At2g43110, At2g43110, Arabidopsis thaliana

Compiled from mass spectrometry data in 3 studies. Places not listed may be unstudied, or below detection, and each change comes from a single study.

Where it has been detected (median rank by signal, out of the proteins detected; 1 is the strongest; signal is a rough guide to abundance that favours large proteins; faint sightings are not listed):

  mature pollen: rank 2500 of 3700 (1 study)
  whole plant: rank 5200 of 10000 (1 study)

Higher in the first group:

  ciaf1-1 mutant vs wild type Col-0 — leaves of mature rosette of Arabidopsis thaliana — 1.4× (n=2)